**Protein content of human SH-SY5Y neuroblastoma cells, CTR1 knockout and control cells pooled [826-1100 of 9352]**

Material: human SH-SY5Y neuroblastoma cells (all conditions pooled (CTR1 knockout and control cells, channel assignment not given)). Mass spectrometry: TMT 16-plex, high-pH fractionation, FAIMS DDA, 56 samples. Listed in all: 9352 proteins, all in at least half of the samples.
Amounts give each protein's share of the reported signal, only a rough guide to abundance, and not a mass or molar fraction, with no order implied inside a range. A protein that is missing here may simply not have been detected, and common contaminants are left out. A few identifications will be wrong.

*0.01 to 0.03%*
ACAD9 (Complex I assembly factor ACAD9, mitochondrial) [Q9H845]; ACADM (Medium-chain specific acyl-CoA dehydrogenase, mitochondrial) [P11310]; ACO1 (Cytoplasmic aconitate hydratase) [P21399]; ACOT7 (Cytosolic acyl coenzyme A thioester hydrolase) [O00154]; ACTL6A (Actin-like protein 6A) [O96019]; ADSL (Adenylosuccinate lyase) [P30566]; ADSS2 (Adenylosuccinate synthetase isozyme 2) [P30520]; AFDN (Afadin) [P55196]; AFG2A (ATPase family gene 2 protein homolog A) [Q8NB90]; AGPS (Alkyldihydroxyacetonephosphate synthase, peroxisomal) [O00116]; AHCTF1 (Protein ELYS) [Q8WYP5].
AIMP1 (Aminoacyl tRNA synthase complex-interacting multifunctional protein 1) [Q12904]; AKAP12 (A-kinase anchor protein 12) [Q02952]; ALCAM (CD166 antigen) [Q13740]; ALDH2 (Aldehyde dehydrogenase, mitochondrial) [P05091]; ALDH9A1 (4-trimethylaminobutyraldehyde dehydrogenase) [P49189]; ALYREF (THO complex subunit 4) [Q86V81]; ANKFY1 (Rabankyrin-5) [Q9P2R3]; ANKRD17 (Ankyrin repeat domain-containing protein 17) [O75179]; ANXA4 (Annexin A4) [P09525]; AP1M1 (AP-1 complex subunit mu-1) [Q9BXS5]; APEH (Acylamino-acid-releasing enzyme) [P13798].
APEX1 (DNA repair nuclease/redox regulator APEX1) [P27695]; API5 (Apoptosis inhibitor 5) [Q9BZZ5]; ARF4 (ADP-ribosylation factor 4) [P18085]; ARHGEF1 (Rho guanine nucleotide exchange factor 1) [Q92888]; ARPC5L (Actin-related protein 2/3 complex subunit 5-like protein) [Q9BPX5]; ATAD3A (ATPase family AAA domain-containing protein 3A) [Q9NVI7]; ATM (Serine-protein kinase ATM) [Q13315]; ATP5PD (ATP synthase peripheral stalk subunit d, mitochondrial) [O75947]; ATP5PO (ATP synthase peripheral stalk subunit OSCP, mitochondrial) [P48047]; ATP6V1A (V-type proton ATPase catalytic subunit A) [P38606]; ATP6V1E1 (V-type proton ATPase subunit E 1) [P36543].
BAZ1A (Bromodomain adjacent to zinc finger domain protein 1A) [Q9NRL2]; BLVRA (Biliverdin reductase A) [P53004]; BUB3 (Mitotic checkpoint protein BUB3) [O43684]; CALU (Calumenin) [O43852]; CAPN2 (Calpain-2 catalytic subunit) [P17655]; CAPRIN1 (Caprin-1) [Q14444]; CBR1 (Carbonyl reductase [NADPH] 1) [P16152]; CCAR1 (Cell division cycle and apoptosis regulator protein 1) [Q8IX12]; CCDC124 (Coiled-coil domain-containing protein 124) [Q96CT7]; CCDC47 (PAT complex subunit CCDC47) [Q96A33]; CCDC88A (Girdin) [Q3V6T2].
CDC42BPA (Serine/threonine-protein kinase MRCK alpha) [Q5VT25]; CDC42BPB (Serine/threonine-protein kinase MRCK beta) [Q9Y5S2]; CHD1 (Chromodomain-helicase-DNA-binding protein 1) [O14646]; CHD7 (Chromodomain-helicase-DNA-binding protein 7) [Q9P2D1]; CHERP (Calcium homeostasis endoplasmic reticulum protein) [Q8IWX8]; CIP2A (Protein CIP2A) [Q8TCG1]; CLASP2 (CLIP-associating protein 2) [O75122]; CLIC1 (Chloride intracellular channel protein 1) [O00299]; CLIC4 (Chloride intracellular channel protein 4) [Q9Y696]; CNDP2 (Cytosolic non-specific dipeptidase) [Q96KP4]; COLGALT1 (Procollagen galactosyltransferase 1) [Q8NBJ5].
COPS4 (COP9 signalosome complex subunit 4) [Q9BT78]; CTBP2 (C-terminal-binding protein 2) [P56545]; CTNND1 (Catenin delta-1) [O60716]; CUL2 (Cullin-2) [Q13617]; CUL4B (Cullin-4B) [Q13620]; DDOST (Dolichyl-diphosphooligosaccharide--protein glycosyltransferase 48 kDa subunit) [P39656]; DDX50 (ATP-dependent RNA helicase DDX50) [Q9BQ39]; DHX8 (ATP-dependent RNA helicase DHX8) [Q14562]; DIAPH1 (Protein diaphanous homolog 1) [O60610]; DLAT (Dihydrolipoyllysine-residue acetyltransferase component of pyruvate dehydrogenase complex, mitochondrial) [P10515]; DNMT3A (DNA (cytosine-5)-methyltransferase 3A) [Q9Y6K1].
DOCK1 (Dedicator of cytokinesis protein 1) [Q14185]; DPYSL4 (Dihydropyrimidinase-related protein 4) [O14531]; DTYMK (Thymidylate kinase) [P23919]; DUT (Deoxyuridine 5'-triphosphate nucleotidohydrolase, mitochondrial) [P33316]; EFL1 (Elongation factor-like GTPase 1) [Q7Z2Z2]; EGFR (Epidermal growth factor receptor) [P00533]; EIF3G (Eukaryotic translation initiation factor 3 subunit G) [O75821]; EIF3H (Eukaryotic translation initiation factor 3 subunit H) [O15372]; EIF4H (Eukaryotic translation initiation factor 4H) [Q15056]; ELAVL1 (ELAV-like protein 1) [Q15717]; ELOA (Elongin-A) [Q14241].
ELP1 (Elongator complex protein 1) [O95163]; ERC1 (ELKS/Rab6-interacting/CAST family member 1) [Q8IUD2]; ERH (Enhancer of rudimentary homolog) [P84090]; ERLIN2 (Erlin-2) [O94905]; ERO1A (ERO1-like protein alpha) [Q96HE7]; EXOC1 (Exocyst complex component 1) [Q9NV70]; FABP5 (Fatty acid-binding protein 5) [Q01469]; FLII (Protein flightless-1 homolog) [Q13045]; FUS (RNA-binding protein FUS) [P35637]; GALNT2 (Polypeptide N-acetylgalactosaminyltransferase 2) [Q10471]; GFPT1 (Glutamine--fructose-6-phosphate aminotransferase [isomerizing] 1) [Q06210].
GIGYF2 (GRB10-interacting GYF protein 2) [Q6Y7W6]; GIT1 (ARF GTPase-activating protein GIT1) [Q9Y2X7]; GLDC (Glycine dehydrogenase (decarboxylating), mitochondrial) [P23378]; GPD2 (Glycerol-3-phosphate dehydrogenase, mitochondrial) [P43304]; GPRIN1 (G protein-regulated inducer of neurite outgrowth 1) [Q7Z2K8]; GRB2 (Growth factor receptor-bound protein 2) [P62993]; GRIPAP1 (GRIP1-associated protein 1) [Q4V328]; GRPEL1 (GrpE protein homolog 1, mitochondrial) [Q9HAV7]; GRSF1 (G-rich sequence factor 1) [Q12849]; GSS (Glutathione synthetase) [P48637]; GSTM3 (Glutathione S-transferase Mu 3) [P21266].
H2BC26 (Histone H2B type 3-B) [Q8N257]; HERC2 (E3 ubiquitin-protein ligase HERC2) [O95714]; HGS (Hepatocyte growth factor-regulated tyrosine kinase substrate) [O14964]; HIBCH (3-hydroxyisobutyryl-CoA hydrolase, mitochondrial) [Q6NVY1]; HNRNPA0 (Heterogeneous nuclear ribonucleoprotein A0) [Q13151]; HNRNPDL (Heterogeneous nuclear ribonucleoprotein D-like) [O14979]; HNRNPH3 (Heterogeneous nuclear ribonucleoprotein H3) [P31942]; IDH3A (Isocitrate dehydrogenase [NAD] subunit alpha, mitochondrial) [P50213]; IK (Protein Red) [Q13123]; ILF2 (Interleukin enhancer-binding factor 2) [Q12905]; INTS1 (Integrator complex subunit 1) [Q8N201].
IPO4 (Importin-4) [Q8TEX9]; IQGAP3 (Ras GTPase-activating-like protein IQGAP3) [Q86VI3]; ITGA1 (Integrin alpha-1) [P56199]; KIDINS220 (Kinase D-interacting substrate of 220 kDa) [Q9ULH0]; KIF21A (Kinesin-like protein KIF21A) [Q7Z4S6]; KIF4A (Chromosome-associated kinesin KIF4A) [O95239]; KIF5C (Kinesin heavy chain isoform 5C) [O60282]; KPNA2 (Importin subunit alpha-1) [P52292]; LIMA1 (LIM domain and actin-binding protein 1) [Q9UHB6]; LMAN1 (Protein ERGIC-53) [P49257]; LMAN2 (Vesicular integral-membrane protein VIP36) [Q12907].
LUC7L3 (Luc7-like protein 3) [O95232]; MACROH2A2 (Core histone macro-H2A.2) [Q9P0M6]; MAGOH (Protein mago nashi homolog) [P61326]; MAPK1 (Mitogen-activated protein kinase 1) [P28482]; MAPRE1 (Microtubule-associated protein RP/EB family member 1) [Q15691]; MRPS22 (Small ribosomal subunit protein mS22) [P82650]; MRPS5 (Small ribosomal subunit protein uS5m) [P82675]; MRTO4 (mRNA turnover protein 4 homolog) [Q9UKD2]; MTOR (Serine/threonine-protein kinase mTOR) [P42345]; MYL6 (Myosin light polypeptide 6) [P60660]; NAP1L4 (Nucleosome assembly protein 1-like 4) [Q99733].
NBAS (NBAS subunit of NRZ tethering complex) [A2RRP1]; NCAPH (Condensin complex subunit 2) [Q15003]; NDUFV1 (NADH dehydrogenase [ubiquinone] flavoprotein 1, mitochondrial) [P49821]; NIPBL (Nipped-B-like protein) [Q6KC79]; NKRF (NF-kappa-B-repressing factor) [O15226]; NOMO2 (BOS complex subunit NOMO2) [Q5JPE7]; NOP58 (Nucleolar protein 58) [Q9Y2X3]; NPLOC4 (Nuclear protein localization protein 4 homolog) [Q8TAT6]; NT5DC2 (5'-nucleotidase domain-containing protein 2) [Q9H857]; NUCB1 (Nucleobindin-1) [Q02818]; NUDCD1 (NudC domain-containing protein 1) [Q96RS6].
NUDT5 (ADP-sugar pyrophosphatase) [Q9UKK9]; NUP107 (Nuclear pore complex protein Nup107) [P57740]; NUP153 (Nuclear pore complex protein Nup153) [P49790]; NUP210 (Nuclear pore membrane glycoprotein 210) [Q8TEM1]; NUP88 (Nuclear pore complex protein Nup88) [Q99567]; OGA (Protein O-GlcNAcase) [O60502]; OGDH (2-oxoglutarate dehydrogenase complex component E1) [Q02218]; OGT (UDP-N-acetylglucosamine--peptide N-acetylglucosaminyltransferase 110 kDa subunit) [O15294]; OSBP (Oxysterol-binding protein 1) [P22059]; PAPOLA (Poly(A) polymerase alpha) [P51003]; PAPSS1 (Bifunctional 3'-phosphoadenosine 5'-phosphosulfate synthase 1) [O43252].
PCM1 (Pericentriolar material 1 protein) [Q15154]; PDAP1 (28 kDa heat- and acid-stable phosphoprotein) [Q13442]; PDCD4 (Programmed cell death protein 4) [Q53EL6]; PDHB (Pyruvate dehydrogenase E1 component subunit beta, mitochondrial) [P11177]; PEPD (Xaa-Pro dipeptidase) [P12955]; PFDN1 (Prefoldin subunit 1) [O60925]; PFKL (ATP-dependent 6-phosphofructokinase, liver type) [P17858]; PGM3 (Phosphoacetylglucosamine mutase) [O95394]; PGRMC1 (Membrane-associated progesterone receptor component 1) [O00264]; PLOD3 (Multifunctional procollagen lysine hydroxylase and glycosyltransferase LH3) [O60568]; PMPCA (Mitochondrial-processing peptidase subunit alpha) [Q10713].
PNP (Purine nucleoside phosphorylase) [P00491]; POGZ (Pogo transposable element with ZNF domain) [Q7Z3K3]; POLD1 (DNA polymerase delta catalytic subunit) [P28340]; POLR3A (DNA-directed RNA polymerase III subunit RPC1) [O14802]; PPAT (Amidophosphoribosyltransferase) [Q06203]; PPME1 (Protein phosphatase methylesterase 1) [Q9Y570]; PPP1CA (Serine/threonine-protein phosphatase PP1-alpha catalytic subunit) [P62136]; PPP1R12A (Protein phosphatase 1 regulatory subunit 12A) [O14974]; PPP1R7 (Protein phosphatase 1 regulatory subunit 7) [Q15435]; PRKAR1A (cAMP-dependent protein kinase type I-alpha regulatory subunit) [P10644]; PRKG1 (cGMP-dependent protein kinase 1) [Q13976].
PRMT5 (Protein arginine N-methyltransferase 5) [O14744]; PRP4K (Serine/threonine-protein kinase PRP4 homolog) [Q13523]; PRPF4 (U4/U6 small nuclear ribonucleoprotein Prp4) [O43172]; PRRC2A (Protein PRRC2A) [P48634]; PSMA5 (Proteasome subunit alpha type-5) [P28066]; PSMD6 (26S proteasome non-ATPase regulatory subunit 6) [Q15008]; PSMD8 (26S proteasome non-ATPase regulatory subunit 8) [P48556]; PTPN23 (Tyrosine-protein phosphatase non-receptor type 23) [Q9H3S7]; PWP2 (Periodic tryptophan protein 2 homolog) [Q15269]; RAB10 (Ras-related protein Rab-10) [P61026]; RAB3GAP1 (Rab3 GTPase-activating protein catalytic subunit) [Q15042].
RAN (GTP-binding nuclear protein Ran) [P62826]; RBM12 (RNA-binding protein 12) [Q9NTZ6]; RBM25 (RNA-binding protein 25) [P49756]; RBM28 (RNA-binding protein 28) [Q9NW13]; RDX (Radixin) [P35241]; RFC1 (Replication factor C subunit 1) [P35251]; RFC2 (Replication factor C subunit 2) [P35250]; RHEB (GTP-binding protein Rheb) [Q15382]; RNH1 (Ribonuclease inhibitor) [P13489]; RNMT (mRNA cap guanine-N(7) methyltransferase) [O43148]; RPAP3 (RNA polymerase II-associated protein 3) [Q9H6T3].
RPL12 (Large ribosomal subunit protein uL11) [P30050]; RPL27A (Large ribosomal subunit protein uL15) [P46776]; RPL32 (Large ribosomal subunit protein eL32) [P62910]; RPL8 (Large ribosomal subunit protein uL2) [P62917]; RPL9 (Large ribosomal subunit protein uL6) [P32969]; RPLP2 (Large ribosomal subunit protein P2) [P05387]; RPN2 (Dolichyl-diphosphooligosaccharide--protein glycosyltransferase subunit 2) [P04844]; RPS17 (Small ribosomal subunit protein eS17) [P08708]; RPS21 (Small ribosomal subunit protein eS21) [P63220]; RPS8 (Small ribosomal subunit protein eS8) [P62241]; RSF1 (Remodeling and spacing factor 1) [Q96T23].
RTF1 (RNA polymerase-associated protein RTF1 homolog) [Q92541]; RUFY1 (RUN and FYVE domain-containing protein 1) [Q96T51]; SAR1A (Small COPII coat GTPase SAR1A) [Q9NR31]; SARNP (SAP domain-containing ribonucleoprotein) [P82979]; SART1 (U4/U6.U5 tri-snRNP-associated protein 1) [O43290]; SCP2 (Sterol carrier protein 2) [P22307]; SCRIB (Protein scribble homolog) [Q14160]; SCRN1 (Secernin-1) [Q12765]; SDHA (Succinate dehydrogenase [ubiquinone] flavoprotein subunit, mitochondrial) [P31040]; SEC16A (Protein transport protein Sec16A) [O15027]; SF3A3 (Splicing factor 3A subunit 3) [Q12874].
SGTA (Small glutamine-rich tetratricopeptide repeat-containing protein alpha) [O43765]; SH3PXD2B (SH3 and PX domain-containing protein 2B) [A1X283]; SKP1 (S-phase kinase-associated protein 1) [P63208]; SLK (STE20-like serine/threonine-protein kinase) [Q9H2G2]; SMARCE1 (SWI/SNF-related matrix-associated actin-dependent regulator of chromatin subfamily E member 1) [Q969G3]; SNRNP40 (U5 small nuclear ribonucleoprotein 40 kDa protein) [Q96DI7]; SNRPD3 (Small nuclear ribonucleoprotein Sm D3) [P62318]; SNX6 (Sorting nexin-6) [Q9UNH7]; SORD (Sorbitol dehydrogenase) [Q00796]; SRI (Sorcin) [P30626]; SRM (Spermidine synthase) [P19623].
SRP9 (Signal recognition particle 9 kDa protein) [P49458]; SRSF2 (Serine/arginine-rich splicing factor 2) [Q01130]; SRSF6 (Serine/arginine-rich splicing factor 6) [Q13247]; SRSF9 (Serine/arginine-rich splicing factor 9) [Q13242]; SSBP1 (Single-stranded DNA-binding protein, mitochondrial) [Q04837]; STRAP (Serine-threonine kinase receptor-associated protein) [Q9Y3F4]; STT3A (Dolichyl-diphosphooligosaccharide--protein glycosyltransferase subunit STT3A) [P46977]; SUCLA2 (Succinate--CoA ligase [ADP-forming] subunit beta, mitochondrial) [Q9P2R7]; SUCLG1 (Succinate--CoA ligase [ADP/GDP-forming] subunit alpha, mitochondrial) [P53597]; SUCLG2 (Succinate--CoA ligase [GDP-forming] subunit beta, mitochondrial) [Q96I99]; SUGT1 (Protein SGT1 homolog) [Q9Y2Z0].
SVIL (Supervillin) [O95425]; TAF15 (TATA-binding protein-associated factor 2N) [Q92804]; TBC1D4 (TBC1 domain family member 4) [O60343]; TBCB (Tubulin-folding cofactor B) [Q99426]; TBCE (Tubulin-specific chaperone E) [Q15813]; TENM3 (Teneurin-3) [Q9P273]; TFB2M (Dimethyladenosine transferase 2, mitochondrial) [Q9H5Q4]; THOC1 (THO complex subunit 1) [Q96FV9]; TJP1 (Tight junction protein 1) [Q07157]; TM9SF3 (Transmembrane 9 superfamily member 3) [Q9HD45]; TMED10 (Transmembrane emp24 domain-containing protein 10) [P49755].
TMX3 (Protein disulfide-isomerase TMX3) [Q96JJ7]; TRNT1 (CCA tRNA nucleotidyltransferase 1, mitochondrial) [Q96Q11]; TSN (Translin) [Q15631]; TUBGCP2 (Gamma-tubulin complex component 2) [Q9BSJ2]; TXNL1 (Thioredoxin-like protein 1) [O43396]; TXNRD1 (Thioredoxin reductase 1, cytoplasmic) [Q16881]; U2AF1 (Splicing factor U2AF 35 kDa subunit) [Q01081]; UCHL5 (Ubiquitin carboxyl-terminal hydrolase isozyme L5) [Q9Y5K5]; UGP2 (UTP--glucose-1-phosphate uridylyltransferase) [Q16851]; UMPS (Uridine 5'-monophosphate synthase) [P11172]; UQCRC2 (Cytochrome b-c1 complex subunit 2, mitochondrial) [P22695].
USP24 (Ubiquitin carboxyl-terminal hydrolase 24) [Q9UPU5]; USP47 (Ubiquitin carboxyl-terminal hydrolase 47) [Q96K76]; VBP1 (Prefoldin subunit 3) [P61758]; VDAC3 (Non-selective voltage-gated ion channel VDAC3) [Q9Y277]; WASHC5 (WASH complex subunit 5) [Q12768]; WDR36 (WD repeat-containing protein 36) [Q8NI36]; WDR43 (WD repeat-containing protein 43) [Q15061]; WDR48 (WD repeat-containing protein 48) [Q8TAF3]; YKT6 (Synaptobrevin homolog YKT6) [O15498]; ZFR (Zinc finger RNA-binding protein) [Q96KR1]; ZMPSTE24 (CAAX prenyl protease 1 homolog) [O75844].